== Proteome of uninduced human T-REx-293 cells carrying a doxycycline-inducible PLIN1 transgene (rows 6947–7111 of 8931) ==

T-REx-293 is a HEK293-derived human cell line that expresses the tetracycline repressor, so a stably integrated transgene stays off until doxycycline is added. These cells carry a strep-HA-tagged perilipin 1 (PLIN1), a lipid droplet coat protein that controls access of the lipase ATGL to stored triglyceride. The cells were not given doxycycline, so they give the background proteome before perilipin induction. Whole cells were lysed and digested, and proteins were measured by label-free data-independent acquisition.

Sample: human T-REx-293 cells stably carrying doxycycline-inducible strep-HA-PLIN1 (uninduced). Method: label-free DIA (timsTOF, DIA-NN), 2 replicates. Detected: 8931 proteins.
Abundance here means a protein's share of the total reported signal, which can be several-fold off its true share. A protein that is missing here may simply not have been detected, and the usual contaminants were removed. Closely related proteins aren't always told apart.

{"Rank": 6947, "Gene name": "SIRT7", "Protein name": "NAD-dependent protein deacetylase sirtuin-7", "Abundance (ppm)": 12}
{"Rank": 6948, "Gene name": "FBXO30", "Protein name": "F-box only protein 30", "Abundance (ppm)": 12}
{"Rank": 6949, "Gene name": "FBXL12", "Protein name": "F-box/LRR-repeat protein 12", "Abundance (ppm)": 12}
{"Rank": 6950, "Gene name": "ICAM5", "Protein name": "Intercellular adhesion molecule 5", "Abundance (ppm)": 12}
{"Rank": 6951, "Gene name": "TRDMT1", "Protein name": "tRNA (cytosine(38)-C(5))-methyltransferase", "Abundance (ppm)": 12}
{"Rank": 6952, "Gene name": "HMG20B", "Protein name": "SWI/SNF-related matrix-associated actin-dependent regulator of chromatin subfamily E member 1-related", "Abundance (ppm)": 12}
{"Rank": 6953, "Gene name": "RHOBTB3", "Protein name": "Rho-related BTB domain-containing protein 3", "Abundance (ppm)": 12}
{"Rank": 6954, "Gene name": "PHC3", "Protein name": "Polyhomeotic-like protein 3", "Abundance (ppm)": 12}
{"Rank": 6955, "Gene name": "PJA2", "Protein name": "E3 ubiquitin-protein ligase Praja-2", "Abundance (ppm)": 12}
{"Rank": 6956, "Gene name": "ST3GAL4", "Protein name": "CMP-N-acetylneuraminate-beta-galactosamide-alpha-2,3-sialyltransferase 4", "Abundance (ppm)": 12}
{"Rank": 6957, "Gene name": "JARID2", "Protein name": "Protein Jumonji", "Abundance (ppm)": 12}
{"Rank": 6958, "Gene name": "ARHGAP8", "Protein name": "Rho GTPase-activating protein 8", "Abundance (ppm)": 12}
{"Rank": 6959, "Gene name": "TCTN3", "Protein name": "Tectonic-3", "Abundance (ppm)": 12}
{"Rank": 6960, "Gene name": "UBL7", "Protein name": "Ubiquitin-like protein 7", "Abundance (ppm)": 12}
{"Rank": 6961, "Gene name": "BBS7", "Protein name": "BBSome complex member BBS7", "Abundance (ppm)": 12}
{"Rank": 6962, "Gene name": "CABLES1", "Protein name": "CDK5 and ABL1 enzyme substrate 1", "Abundance (ppm)": 12}
{"Rank": 6963, "Gene name": "AS3MT", "Protein name": "Arsenite methyltransferase", "Abundance (ppm)": 12}
{"Rank": 6964, "Gene name": "ARMCX2", "Protein name": "Armadillo repeat-containing X-linked protein 2", "Abundance (ppm)": 12}
{"Rank": 6965, "Gene name": "KATNAL1", "Protein name": "Katanin p60 ATPase-containing subunit A-like 1", "Abundance (ppm)": 12}
{"Rank": 6966, "Gene name": "TRADD", "Protein name": "Tumor necrosis factor receptor type 1-associated DEATH domain protein", "Abundance (ppm)": 12}
{"Rank": 6967, "Gene name": "TMEM161B", "Protein name": "Transmembrane protein 161B", "Abundance (ppm)": 12}
{"Rank": 6968, "Gene name": "SLC35B3", "Protein name": "Adenosine 3'-phospho 5'-phosphosulfate transporter 2", "Abundance (ppm)": 12}
{"Rank": 6969, "Gene name": "KCTD9", "Protein name": "BTB/POZ domain-containing protein KCTD9", "Abundance (ppm)": 12}
{"Rank": 6970, "Gene name": "ZNF260", "Protein name": "Zinc finger protein 260", "Abundance (ppm)": 12}
{"Rank": 6971, "Gene name": "DLGAP4", "Protein name": "Disks large-associated protein 4", "Abundance (ppm)": 12}
{"Rank": 6972, "Gene name": "CENPQ", "Protein name": "Centromere protein Q", "Abundance (ppm)": 12}
{"Rank": 6973, "Gene name": "TTPAL", "Protein name": "Alpha-tocopherol transfer protein-like", "Abundance (ppm)": 12}
{"Rank": 6974, "Gene name": "FBXO44", "Protein name": "F-box only protein 44", "Abundance (ppm)": 12}
{"Rank": 6975, "Gene name": "WDR24", "Protein name": "GATOR2 complex protein WDR24", "Abundance (ppm)": 12}
{"Rank": 6976, "Gene name": "TNKS", "Protein name": "Poly [ADP-ribose] polymerase tankyrase-1", "Abundance (ppm)": 12}
{"Rank": 6977, "Gene name": "SGO1", "Protein name": "Shugoshin 1", "Abundance (ppm)": 12}
{"Rank": 6978, "Gene name": "TSPAN15", "Protein name": "Tetraspanin-15", "Abundance (ppm)": 11}
{"Rank": 6979, "Gene name": "ANKRD50", "Protein name": "Ankyrin repeat domain-containing protein 50", "Abundance (ppm)": 11}
{"Rank": 6980, "Gene name": "PHYH", "Protein name": "Phytanoyl-CoA dioxygenase, peroxisomal", "Abundance (ppm)": 11}
{"Rank": 6981, "Gene name": "AIRIM", "Protein name": "AFG2-interacting ribosome maturation factor", "Abundance (ppm)": 11}
{"Rank": 6982, "Gene name": "TYW5", "Protein name": "tRNA wybutosine-synthesizing protein 5", "Abundance (ppm)": 11}
{"Rank": 6983, "Gene name": "ZDBF2", "Protein name": "DBF4-type zinc finger-containing protein 2", "Abundance (ppm)": 11}
{"Rank": 6984, "Gene name": "FZR1", "Protein name": "Fizzy-related protein homolog", "Abundance (ppm)": 11}
{"Rank": 6985, "Gene name": "NRBF2", "Protein name": "Nuclear receptor-binding factor 2", "Abundance (ppm)": 11}
{"Rank": 6986, "Gene name": "RAPGEF2", "Protein name": "Rap guanine nucleotide exchange factor 2", "Abundance (ppm)": 11}
{"Rank": 6987, "Gene name": "PPP1R21", "Protein name": "Protein phosphatase 1 regulatory subunit 21", "Abundance (ppm)": 11}
{"Rank": 6988, "Gene name": "CRTC3", "Protein name": "CREB-regulated transcription coactivator 3", "Abundance (ppm)": 11}
{"Rank": 6989, "Gene name": "GLI3", "Protein name": "Transcriptional activator GLI3", "Abundance (ppm)": 11}
{"Rank": 6990, "Gene name": "AP3M2", "Protein name": "AP-3 complex subunit mu-2", "Abundance (ppm)": 11}
{"Rank": 6991, "Gene name": "EPC2", "Protein name": "Enhancer of polycomb homolog 2", "Abundance (ppm)": 11}
{"Rank": 6992, "Gene name": "DSTYK", "Protein name": "Dual serine/threonine and tyrosine protein kinase", "Abundance (ppm)": 11}
{"Rank": 6993, "Gene name": "IFT20", "Protein name": "Intraflagellar transport protein 20 homolog", "Abundance (ppm)": 11}
{"Rank": 6994, "Gene name": "RALGPS2", "Protein name": "Ras-specific guanine nucleotide-releasing factor RalGPS2", "Abundance (ppm)": 11}
{"Rank": 6995, "Gene name": "PEDS1", "Protein name": "Plasmanylethanolamine desaturase 1", "Abundance (ppm)": 11}
{"Rank": 6996, "Gene name": "SRR", "Protein name": "Serine racemase", "Abundance (ppm)": 11}
{"Rank": 6997, "Gene name": "CYB561A3", "Protein name": "Lysosomal membrane ascorbate-dependent ferrireductase CYB561A3", "Abundance (ppm)": 11}
{"Rank": 6998, "Gene name": "MKRN1", "Protein name": "E3 ubiquitin-protein ligase makorin-1", "Abundance (ppm)": 11}
{"Rank": 6999, "Gene name": "DHX32", "Protein name": "Putative pre-mRNA-splicing factor ATP-dependent RNA helicase DHX32", "Abundance (ppm)": 11}
{"Rank": 7000, "Gene name": "OAS3", "Protein name": "2'-5'-oligoadenylate synthase 3", "Abundance (ppm)": 11}
{"Rank": 7001, "Gene name": "ZNF770", "Protein name": "Zinc finger protein 770", "Abundance (ppm)": 11}
{"Rank": 7002, "Gene name": "SLC2A8", "Protein name": "Solute carrier family 2, facilitated glucose transporter member 8", "Abundance (ppm)": 11}
{"Rank": 7003, "Gene name": "LEPR", "Protein name": "Leptin receptor", "Abundance (ppm)": 11}
{"Rank": 7004, "Gene name": "IFT43", "Protein name": "Intraflagellar transport protein 43 homolog", "Abundance (ppm)": 11}
{"Rank": 7005, "Gene name": "MAP9", "Protein name": "Microtubule-associated protein 9", "Abundance (ppm)": 11}
{"Rank": 7006, "Gene name": "PCMTD2", "Protein name": "Protein-L-isoaspartate O-methyltransferase domain-containing protein 2", "Abundance (ppm)": 11}
{"Rank": 7007, "Gene name": "COMMD5", "Protein name": "COMM domain-containing protein 5", "Abundance (ppm)": 11}
{"Rank": 7008, "Gene name": "SH3GL3", "Protein name": "Endophilin-A3", "Abundance (ppm)": 11}
{"Rank": 7009, "Gene name": "VPS8", "Protein name": "Vacuolar protein sorting-associated protein 8 homolog", "Abundance (ppm)": 11}
{"Rank": 7010, "Gene name": "KIF18A", "Protein name": "Kinesin-like protein KIF18A", "Abundance (ppm)": 11}
{"Rank": 7011, "Gene name": "BOLA1", "Protein name": "BolA-like protein 1", "Abundance (ppm)": 11}
{"Rank": 7012, "Gene name": "IFT52", "Protein name": "Intraflagellar transport protein 52 homolog", "Abundance (ppm)": 11}
{"Rank": 7013, "Gene name": "PARP9", "Protein name": "Protein mono-ADP-ribosyltransferase PARP9", "Abundance (ppm)": 11}
{"Rank": 7014, "Gene name": "CKAP2L", "Protein name": "Cytoskeleton-associated protein 2-like", "Abundance (ppm)": 11}
{"Rank": 7015, "Gene name": "TBC1D25", "Protein name": "TBC1 domain family member 25", "Abundance (ppm)": 11}
{"Rank": 7016, "Gene name": "RPS6KA4", "Protein name": "Ribosomal protein S6 kinase alpha-4", "Abundance (ppm)": 11}
{"Rank": 7017, "Gene name": "BTBD1", "Protein name": "BTB/POZ domain-containing protein 1", "Abundance (ppm)": 11}
{"Rank": 7018, "Gene name": "SYNE3", "Protein name": "Nesprin-3", "Abundance (ppm)": 11}
{"Rank": 7019, "Gene name": "MTSS2", "Protein name": "Protein MTSS 2", "Abundance (ppm)": 11}
{"Rank": 7020, "Gene name": "RASSF5", "Protein name": "Ras association domain-containing protein 5", "Abundance (ppm)": 11}
{"Rank": 7021, "Gene name": "CLIP2", "Protein name": "CAP-Gly domain-containing linker protein 2", "Abundance (ppm)": 11}
{"Rank": 7022, "Gene name": "HECTD4", "Protein name": "Probable E3 ubiquitin-protein ligase HECTD4", "Abundance (ppm)": 11}
{"Rank": 7023, "Gene name": "CNNM1", "Protein name": "Metal transporter CNNM1", "Abundance (ppm)": 11}
{"Rank": 7024, "Gene name": "PWWP2A", "Protein name": "PWWP domain-containing protein 2A", "Abundance (ppm)": 11}
{"Rank": 7025, "Gene name": "ZDHHC2", "Protein name": "Palmitoyltransferase ZDHHC2", "Abundance (ppm)": 11}
{"Rank": 7026, "Gene name": "NFATC1", "Protein name": "Nuclear factor of activated T-cells, cytoplasmic 1", "Abundance (ppm)": 11}
{"Rank": 7027, "Gene name": "DNMBP", "Protein name": "Dynamin-binding protein", "Abundance (ppm)": 11}
{"Rank": 7028, "Gene name": "TUB", "Protein name": "Tubby protein homolog", "Abundance (ppm)": 11}
{"Rank": 7029, "Gene name": "SNRNP48", "Protein name": "U11/U12 small nuclear ribonucleoprotein 48 kDa protein", "Abundance (ppm)": 11}
{"Rank": 7030, "Gene name": "FANCL", "Protein name": "E3 ubiquitin-protein ligase FANCL", "Abundance (ppm)": 11}
{"Rank": 7031, "Gene name": "ADGRA3", "Protein name": "Adhesion G protein-coupled receptor A3", "Abundance (ppm)": 11}
{"Rank": 7032, "Gene name": "DENND4B", "Protein name": "DENN domain-containing protein 4B", "Abundance (ppm)": 11}
{"Rank": 7033, "Gene name": "USPL1", "Protein name": "SUMO-specific isopeptidase USPL1", "Abundance (ppm)": 11}
{"Rank": 7034, "Gene name": "KLHDC2", "Protein name": "Kelch domain-containing protein 2", "Abundance (ppm)": 11}
{"Rank": 7035, "Gene name": "NEK1", "Protein name": "Serine/threonine-protein kinase Nek1", "Abundance (ppm)": 11}
{"Rank": 7036, "Gene name": "IAH1", "Protein name": "Isoamyl acetate-hydrolyzing esterase 1 homolog", "Abundance (ppm)": 11}
{"Rank": 7037, "Gene name": "SINHCAF", "Protein name": "SIN3-HDAC complex-associated factor", "Abundance (ppm)": 11}
{"Rank": 7038, "Gene name": "TLK1", "Protein name": "Serine/threonine-protein kinase tousled-like 1", "Abundance (ppm)": 11}
{"Rank": 7039, "Gene name": "RRAS", "Protein name": "Ras-related protein R-Ras", "Abundance (ppm)": 11}
{"Rank": 7040, "Gene name": "SIPA1L2", "Protein name": "Signal-induced proliferation-associated 1-like protein 2", "Abundance (ppm)": 11}
{"Rank": 7041, "Gene name": "HASPIN", "Protein name": "Serine/threonine-protein kinase haspin", "Abundance (ppm)": 11}
{"Rank": 7042, "Gene name": "NCOA3", "Protein name": "Nuclear receptor coactivator 3", "Abundance (ppm)": 11}
{"Rank": 7043, "Gene name": "GMPR", "Protein name": "GMP reductase 1", "Abundance (ppm)": 11}
{"Rank": 7044, "Gene name": "KAZN", "Protein name": "Kazrin", "Abundance (ppm)": 11}
{"Rank": 7045, "Gene name": "OCC1", "Protein name": "Overexpressed in colon carcinoma 1 protein", "Abundance (ppm)": 11}
{"Rank": 7046, "Gene name": "THBS1", "Protein name": "Thrombospondin-1", "Abundance (ppm)": 11}
{"Rank": 7047, "Gene name": "KAT2A", "Protein name": "Histone acetyltransferase KAT2A", "Abundance (ppm)": 11}
{"Rank": 7048, "Gene name": "SFMBT2", "Protein name": "Scm-like with four MBT domains protein 2", "Abundance (ppm)": 11}
{"Rank": 7049, "Gene name": "HECA", "Protein name": "Headcase protein homolog", "Abundance (ppm)": 11}
{"Rank": 7050, "Gene name": "GPANK1", "Protein name": "G patch domain and ankyrin repeat-containing protein 1", "Abundance (ppm)": 11}
{"Rank": 7051, "Gene name": "TM7SF2", "Protein name": "Delta(14)-sterol reductase TM7SF2", "Abundance (ppm)": 11}
{"Rank": 7052, "Gene name": "PDLIM2", "Protein name": "PDZ and LIM domain protein 2", "Abundance (ppm)": 11}
{"Rank": 7053, "Gene name": "GPRC5C", "Protein name": "G-protein coupled receptor family C group 5 member C", "Abundance (ppm)": 11}
{"Rank": 7054, "Gene name": "PLEKHM2", "Protein name": "Pleckstrin homology domain-containing family M member 2", "Abundance (ppm)": 11}
{"Rank": 7055, "Gene name": "SLC25A46", "Protein name": "Mitochondrial outer membrane protein SLC25A46", "Abundance (ppm)": 11}
{"Rank": 7056, "Gene name": "TRIM3", "Protein name": "Tripartite motif-containing protein 3", "Abundance (ppm)": 11}
{"Rank": 7057, "Gene name": "PHF12", "Protein name": "PHD finger protein 12", "Abundance (ppm)": 11}
{"Rank": 7058, "Gene name": "GRIP1", "Protein name": "Glutamate receptor-interacting protein 1", "Abundance (ppm)": 11}
{"Rank": 7059, "Gene name": "PEX12", "Protein name": "Peroxisome assembly protein 12", "Abundance (ppm)": 11}
{"Rank": 7060, "Gene name": "OSBP2", "Protein name": "Oxysterol-binding protein 2", "Abundance (ppm)": 11}
{"Rank": 7061, "Gene name": "ATG4C", "Protein name": "Cysteine protease ATG4C", "Abundance (ppm)": 11}
{"Rank": 7062, "Gene name": "GLRX", "Protein name": "Glutaredoxin-1", "Abundance (ppm)": 11}
{"Rank": 7063, "Gene name": "ITGB5", "Protein name": "Integrin beta-5", "Abundance (ppm)": 11}
{"Rank": 7064, "Gene name": "CNNM2", "Protein name": "Metal transporter CNNM2", "Abundance (ppm)": 11}
{"Rank": 7065, "Gene name": "AP4B1", "Protein name": "AP-4 complex subunit beta-1", "Abundance (ppm)": 11}
{"Rank": 7066, "Gene name": "NDUFAF6", "Protein name": "NADH dehydrogenase (ubiquinone) complex I, assembly factor 6", "Abundance (ppm)": 11}
{"Rank": 7067, "Gene name": "GATAD1", "Protein name": "GATA zinc finger domain-containing protein 1", "Abundance (ppm)": 11}
{"Rank": 7068, "Gene name": "KIAA1217", "Protein name": "Sickle tail protein homolog", "Abundance (ppm)": 11}
{"Rank": 7069, "Gene name": "ARL14EP", "Protein name": "ARL14 effector protein", "Abundance (ppm)": 11}
{"Rank": 7070, "Gene name": "ATF2", "Protein name": "Cyclic AMP-dependent transcription factor ATF-2", "Abundance (ppm)": 11}
{"Rank": 7071, "Gene name": "PCDH9", "Protein name": "Protocadherin-9", "Abundance (ppm)": 11}
{"Rank": 7072, "Gene name": "NET1", "Protein name": "Neuroepithelial cell-transforming gene 1 protein", "Abundance (ppm)": 11}
{"Rank": 7073, "Gene name": "MTMR3", "Protein name": "Phosphatidylinositol-3,5-bisphosphate 3-phosphatase MTMR3", "Abundance (ppm)": 11}
{"Rank": 7074, "Gene name": "CRACD", "Protein name": "Capping protein-inhibiting regulator of actin dynamics", "Abundance (ppm)": 11}
{"Rank": 7075, "Gene name": "ADIPOR2", "Protein name": "Adiponectin receptor protein 2", "Abundance (ppm)": 11}
{"Rank": 7076, "Gene name": "ING2", "Protein name": "Inhibitor of growth protein 2", "Abundance (ppm)": 11}
{"Rank": 7077, "Gene name": "DIS3L", "Protein name": "DIS3-like exonuclease 1", "Abundance (ppm)": 11}
{"Rank": 7078, "Gene name": "PDSS2", "Protein name": "All trans-polyprenyl-diphosphate synthase PDSS2", "Abundance (ppm)": 11}
{"Rank": 7079, "Gene name": "SMYD4", "Protein name": "Protein-lysine N-methyltransferase SMYD4", "Abundance (ppm)": 11}
{"Rank": 7080, "Gene name": "SMCR8", "Protein name": "Guanine nucleotide exchange protein SMCR8", "Abundance (ppm)": 11}
{"Rank": 7081, "Gene name": "PDE5A", "Protein name": "cGMP-specific 3',5'-cyclic phosphodiesterase", "Abundance (ppm)": 11}
{"Rank": 7082, "Gene name": "AP4M1", "Protein name": "AP-4 complex subunit mu-1", "Abundance (ppm)": 11}
{"Rank": 7083, "Gene name": "NARF", "Protein name": "Nuclear prelamin A recognition factor", "Abundance (ppm)": 11}
{"Rank": 7084, "Gene name": "SENP7", "Protein name": "Sentrin-specific protease 7", "Abundance (ppm)": 11}
{"Rank": 7085, "Gene name": "NAT1", "Protein name": "Arylamine N-acetyltransferase 1", "Abundance (ppm)": 11}
{"Rank": 7086, "Gene name": "CUEDC1", "Protein name": "CUE domain-containing protein 1", "Abundance (ppm)": 11}
{"Rank": 7087, "Gene name": "PIMREG", "Protein name": "Protein PIMREG", "Abundance (ppm)": 11}
{"Rank": 7088, "Gene name": "SARAF", "Protein name": "Store-operated calcium entry-associated regulatory factor", "Abundance (ppm)": 11}
{"Rank": 7089, "Gene name": "SGO2", "Protein name": "Shugoshin 2", "Abundance (ppm)": 11}
{"Rank": 7090, "Gene name": "PEX26", "Protein name": "Peroxisome assembly protein 26", "Abundance (ppm)": 11}
{"Rank": 7091, "Gene name": "APOBEC3C", "Protein name": "DNA dC->dU-editing enzyme APOBEC-3C", "Abundance (ppm)": 11}
{"Rank": 7092, "Gene name": "CRTC1", "Protein name": "CREB-regulated transcription coactivator 1", "Abundance (ppm)": 11}
{"Rank": 7093, "Gene name": "SGPP1", "Protein name": "Sphingosine-1-phosphate phosphatase 1", "Abundance (ppm)": 11}
{"Rank": 7094, "Gene name": "ATXN7", "Protein name": "Ataxin-7", "Abundance (ppm)": 11}
{"Rank": 7095, "Gene name": "CENPL", "Protein name": "Centromere protein L", "Abundance (ppm)": 11}
{"Rank": 7096, "Gene name": "FAAH", "Protein name": "Fatty-acid amide hydrolase 1", "Abundance (ppm)": 11}
{"Rank": 7097, "Gene name": "ARHGAP27", "Protein name": "Rho GTPase-activating protein 27", "Abundance (ppm)": 11}
{"Rank": 7098, "Gene name": "DNAAF2", "Protein name": "Protein kintoun", "Abundance (ppm)": 11}
{"Rank": 7099, "Gene name": "CHD6", "Protein name": "Chromodomain-helicase-DNA-binding protein 6", "Abundance (ppm)": 11}
{"Rank": 7100, "Gene name": "SPOP", "Protein name": "Speckle-type POZ protein", "Abundance (ppm)": 11}
{"Rank": 7101, "Gene name": "MUS81", "Protein name": "Structure-specific endonuclease subunit MUS81", "Abundance (ppm)": 11}
{"Rank": 7102, "Gene name": "FCGRT", "Protein name": "IgG receptor FcRn large subunit p51", "Abundance (ppm)": 11}
{"Rank": 7103, "Gene name": "ELL2", "Protein name": "RNA polymerase II elongation factor ELL2", "Abundance (ppm)": 11}
{"Rank": 7104, "Gene name": "EEF1AKMT2", "Protein name": "EEF1A lysine methyltransferase 2", "Abundance (ppm)": 11}
{"Rank": 7105, "Gene name": "TAF1D", "Protein name": "TATA box-binding protein-associated factor RNA polymerase I subunit D", "Abundance (ppm)": 11}
{"Rank": 7106, "Gene name": "ATXN1L", "Protein name": "Ataxin-1-like", "Abundance (ppm)": 11}
{"Rank": 7107, "Gene name": "ING3", "Protein name": "Inhibitor of growth protein 3", "Abundance (ppm)": 11}
{"Rank": 7108, "Gene name": "MEF2C", "Protein name": "Myocyte-specific enhancer factor 2C", "Abundance (ppm)": 11}
{"Rank": 7109, "Gene name": "SENP5", "Protein name": "Sentrin-specific protease 5", "Abundance (ppm)": 11}
{"Rank": 7110, "Gene name": "ASH1L", "Protein name": "Histone-lysine N-methyltransferase ASH1L", "Abundance (ppm)": 11}
{"Rank": 7111, "Gene name": "DOP1A", "Protein name": "Protein DOP1A", "Abundance (ppm)": 11}